**Small ribosomal subunit protein uS19 (Rps15), Rattus norvegicus**

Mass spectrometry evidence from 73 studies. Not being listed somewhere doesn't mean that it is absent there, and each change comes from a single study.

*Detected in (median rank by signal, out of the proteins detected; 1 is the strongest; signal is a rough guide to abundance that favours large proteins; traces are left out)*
* cultured neuronal cells | rank 120 of 6300 (1 study)
* INS-1 cells | rank 130 of 5000 (1 study)
* ovary | rank 120 of 2400 (1 study)
* bone marrow mesenchymal stromal cells | rank 230 of 7300 (1 study)
* INS-1E cells | rank 370 of 10000 (1 study)
* primary hepatocytes | rank 200 of 2200 (1 study)
* submandibular gland | rank 340 of 4700 (1 study)
* glomerulus | rank 420 of 6200 (1 study)
* PC12 cells | rank 400 of 3600 (3 studies, 250 to 1800)
* cardiac fibroblasts | rank 390 of 2800 (1 study)
* kidney tubules | rank 740 of 5900 (1 study)
* cardiomyocytes | rank 580 of 3500 (4 studies, 310 to 2400)
* liver | rank 610 of 3300 (11 studies, middle half 540 to 870)
* spleen | rank 560 of 2600 (1 study)
* heart primordium | rank 970 of 7200 (1 study)
* heart ventricle | rank 560 of 2100 (1 study)
* cerebral cortex | rank 810 of 3900 (1 study)
* RCS cells | rank 790 of 3400 (1 study)
* cardiomyocyte-neuron co-culture | rank 690 of 2500 (1 study)
* lung | rank 1000 of 5100 (3 studies, 940 to 1800)
* primitive heart tube | rank 1400 of 7100 (1 study)
* testis | rank 900 of 3000 (4 studies, 670 to 1700)
* NR8383 cells | rank 1300 of 6000 (1 study)
* astrocytes | rank 470 of 780 (1 study)
* kidney | rank 1100 of 4000 (6 studies, 660 to 1800)
* atrial cardiomyocytes | rank 1200 of 4400 (1 study)
* C6 cells | rank 510 of 770 (1 study)
* muscle | rank 710 of 1400 (1 study)
* ependymal cells | rank 670 of 1100 (1 study)
* left ventricle | rank 1500 of 5400 (1 study)
* skeletal muscle | rank 1000 of 2600 (2 studies, 700 to 1400)
* right ventricle | rank 1600 of 5300 (1 study)
* medial amygdala | rank 1500 of 4500 (1 study)
* heart | rank 1000 of 2100 (9 studies, middle half 910 to 1400)
* cortical neurons | rank 1600 of 4700 (1 study)
* thymus | rank 1500 of 3800 (1 study)
* spinal cord | rank 1700 of 4900 (3 studies, 1200 to 3800)
* INS-1 832/13 cells | rank 1400 of 3200 (1 study)
* brain | rank 1300 of 2800 (7 studies, 740 to 1800)
* neocortex | rank 1700 of 3300 (1 study)
* hippocampus | rank 2000 of 4400 (7 studies, 1000 to 2600)
* right atrium | rank 2300 of 5700 (1 study)
* medial prefrontal cortex | rank 2200 of 4500 (1 study)
* heart left ventricle | rank 2000 of 3600 (2 studies, 1700 to 2200)
* left atrium | rank 2600 of 5600 (1 study)
* neurointermediate lobe of pituitary | rank 3100 of 7400 (2 studies, 2600 to 3600)
* spermatids | rank 2600 of 4200 (1 study)
* frontal cortex | rank 2800 of 4800 (1 study)
* spermatocytes | rank 3000 of 4300 (1 study)

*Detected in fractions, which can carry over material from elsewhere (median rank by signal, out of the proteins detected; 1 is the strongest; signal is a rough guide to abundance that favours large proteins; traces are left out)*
* liver, microsomes | rank 78 of 5400 (1 study)
* L6 myoblasts, membranes | rank 280 of 6200 (1 study)
* INS-1E cells, nucleus | rank 370 of 9300 (1 study)
* INS-1E cells, membranes | rank 390 of 9300 (1 study)
* INS-1E cells, cytoplasm | rank 1100 of 6800 (1 study)

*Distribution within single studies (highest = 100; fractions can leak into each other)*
* left ventricle 100, right ventricle 91, right atrium 39, left atrium 37
* liver 100, spleen 62, skeletal muscle 44, testis 39, down to brain 23
* liver 100, testis 67, kidney 62, brain 37
* fractions of INS-1E cells: nucleus 100, whole 59, membranes 50, cytoplasm 23

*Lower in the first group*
* membrane-enriched fraction of rat L6 myoblast cell line differentiated into myotubes; 3 days of differentiation vs undifferentiated myoblasts: 1.6-fold (n=3)
* membrane-enriched fraction of rat L6 myoblast cell line differentiated into myotubes; 7-day myotubes vs undifferentiated myoblasts: 1.6-fold (n=3)
* primary cells from DMBA-induced mammary tumours of female Wistar rats, expanded in culture; 3D spheroid culture vs 2D monolayer culture: 1.6-fold (n=5)

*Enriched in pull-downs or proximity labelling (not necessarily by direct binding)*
* pull-downs from primary rat cortical neuron cultures; Lys63-ubiquitin pull-down vs control pull-down: 87-fold (n=3)

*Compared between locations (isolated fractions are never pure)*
* Rattus norvegicus; brain vs liver: 2.5-fold lower (n=3)
* femoral bone tissue of rats; defect callus with scaffold vs contralateral bone, diabetic rats, 21 days: 1.4-fold higher (n=4)
* Rattus norvegicus INS-1E cells; cytoplasm vs total lysate: 3.7-fold lower (n=3)
* Rattus norvegicus INS-1E cells; nucleus vs total lysate: 1.5-fold higher (n=3)
* Rattus norvegicus; kidney vs liver: 1.7-fold lower (n=3)
* Rattus norvegicus; tubules vs glomeruli, after ex vivo perifusion: 1.6-fold lower (n=3)
* heart tissue of rats; left atrium vs left ventricle: 2.7-fold lower (n=3)
* Rattus norvegicus; liver vs brain: 4-fold higher (n=8, technical repeats)
* Rattus norvegicus; skeletal muscle vs liver, both fresh frozen: 1.7-fold lower (n=4)
* heart tissue of rats; right atrium vs right ventricle: 2.3-fold lower (n=3)
* Rattus norvegicus; testis vs liver, both fresh frozen: 1.9-fold lower (n=4)